TG 18:1_32:4

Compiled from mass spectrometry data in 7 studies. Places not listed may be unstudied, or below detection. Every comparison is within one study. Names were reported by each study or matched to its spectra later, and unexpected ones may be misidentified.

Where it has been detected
blood plasma (Homo sapiens)  3 studies
blood serum (Homo sapiens)  1 study
MCF-7 cells (Homo sapiens)  1 study
T-47D cells (Homo sapiens)  1 study
liver (Mus musculus)  1 study
white adipose tissue (Myotis lucifugus)  1 study

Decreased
chronic 10% CCl4 vs olive oil control, in liver of adult male mice: 2× (n=6)